**Macaca mulatta S100P, S100 calcium binding protein P [F6PWQ7]**

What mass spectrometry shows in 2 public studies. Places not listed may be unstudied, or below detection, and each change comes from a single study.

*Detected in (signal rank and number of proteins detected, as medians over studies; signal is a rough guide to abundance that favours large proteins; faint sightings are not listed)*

lung — rank 270 of 6200 (1 study)
cecum — rank 600 of 6500 (1 study)
ileocecum — rank 580 of 5300 (1 study)
duodenum — rank 1600 of 5900 (1 study)
spleen — rank 1700 of 6400 (1 study)
thymus — rank 2700 of 6800 (1 study)

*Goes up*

albumin-depleted amniotic fluid from pregnant rhesus macaques | gestation day 110 vs day 85 | 2.6x (n=7)

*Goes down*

albumin-depleted amniotic fluid from pregnant rhesus macaques | gestation day 135 vs day 110 | 2.3x (n=7)